== AHL23 AT-hook motif nuclear-localized protein 23 in Arabidopsis thaliana [O23620] ==

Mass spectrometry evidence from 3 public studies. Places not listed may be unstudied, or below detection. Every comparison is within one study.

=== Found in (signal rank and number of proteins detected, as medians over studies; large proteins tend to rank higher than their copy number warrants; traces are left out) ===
  root; #2900 of 4800 (1 study)

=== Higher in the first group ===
  nitrogen starvation vs control with nitrogen [Arabidopsis thaliana Col-0 plants]: 3.6× (n=4)
  nitrogen starvation vs control with nitrogen, in atg5 knockout [Arabidopsis thaliana plants]: 3.4× (n=4)

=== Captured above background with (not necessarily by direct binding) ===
  histone H2B-TurboID pull-down vs nuclear TurboID-YFP control [biotin-labelled streptavidin pull-downs from transgenic Arabidopsis thaliana seedlings expressing nuclear TurboID-YFP]: 3× (n=3)